**Ehbp1 Eps15 homology domain containing protein-binding protein 1, isoform F, Drosophila melanogaster**

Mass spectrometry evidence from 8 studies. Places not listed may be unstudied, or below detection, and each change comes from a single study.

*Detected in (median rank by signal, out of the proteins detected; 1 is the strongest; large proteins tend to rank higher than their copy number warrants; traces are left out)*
- midgut	#1500 of 2400 (1 study)
- S2R+ cells	#2800 of 4200 (1 study)
- testis	#3200 of 5700 (1 study)
- larva	#3500 of 5000 (1 study)
- prepupa	#4300 of 6900 (1 study)
- head	#4000 of 5800 (2 studies, 3600 to 4300)

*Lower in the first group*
- salm knockdown vs wild type, in indirect flight muscles of adult Drosophila melanogaster: 1.7× (n=2)

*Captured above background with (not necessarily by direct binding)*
- active TurboID-Rab2 Q65L vs inactive TurboID-Rab2 S20N, in streptavidin pull-downs of biotinylated proteins from flies with pan-neuronal expression of TurboID-Rab2: 2× (n=4)

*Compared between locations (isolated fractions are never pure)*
- jump muscle vs flight muscle, in Drosophila melanogaster: 1.5× lower (n=2)